## Sus scrofa ATP5E Sus scrofa ATP synthase, H+ transporting, mitochondrial F1 complex, epsilon subunit (ATP5E), nuclear gene encoding mitochondrial protein, mRNA.

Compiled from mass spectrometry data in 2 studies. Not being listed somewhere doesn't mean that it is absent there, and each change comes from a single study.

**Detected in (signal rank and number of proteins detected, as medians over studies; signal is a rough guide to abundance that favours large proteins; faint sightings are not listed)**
• left ventricle — no. 250 of 5000 (1 study)
• left atrium — no. 280 of 5200 (1 study)
• right atrium — no. 280 of 5200 (1 study)
• right ventricle — no. 360 of 5000 (1 study)
• peripheral blood mononuclear cells — no. 1600 of 2800 (1 study)